# GIS3, Protein GIS3, Saccharomyces cerevisiae

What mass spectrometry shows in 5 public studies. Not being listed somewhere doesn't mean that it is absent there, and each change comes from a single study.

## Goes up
- 30 min recovery vs YPE growth, wild type — Saccharomyces cerevisiae cells — 2.4x (n=3)

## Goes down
- 2 h glycerol at 37°C vs glucose, wild type — Saccharomyces cerevisiae BY4741 cells — 2.1x (n=4)
- desiccated and rehydrated soluble fraction vs total lysate — clarified lysate of Saccharomyces cerevisiae BY4742 cells from log-phase culture — 2.2x (n=3)

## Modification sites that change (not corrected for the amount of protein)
- S177 phosphorylation (Q12418): nitrogen starvation vs exponential growth, wild type — Saccharomyces cerevisiae wild-type cells grown in synthetic dextrose complete medium — 4.8x lower (n=6)
- S252 phosphorylation (Q12418): nitrogen starvation vs exponential growth, wild type — Saccharomyces cerevisiae wild-type cells grown in synthetic dextrose complete medium — 5.4x lower (n=6)
- S255 phosphorylation (Q12418): nitrogen starvation vs exponential growth, wild type — Saccharomyces cerevisiae wild-type cells grown in synthetic dextrose complete medium — 2.2x lower (n=6)
- S258 phosphorylation (Q12418): nitrogen starvation vs exponential growth, wild type — Saccharomyces cerevisiae wild-type cells grown in synthetic dextrose complete medium — 5x lower (n=6)
- S333 phosphorylation (Q12418): rapamycin for 1 h vs untreated, in npr1 deletion cells — Saccharomyces cerevisiae cells grown in synthetic dextrose complete medium — 2.2x lower (n=3)
- S333 phosphorylation (Q12418): nitrogen starvation vs exponential growth, wild type — Saccharomyces cerevisiae wild-type cells grown in synthetic dextrose complete medium — 7.6x lower (n=6)
- S75 phosphorylation (Q12418): nitrogen starvation vs exponential growth, wild type — Saccharomyces cerevisiae wild-type cells grown in synthetic dextrose complete medium — 2x lower (n=6)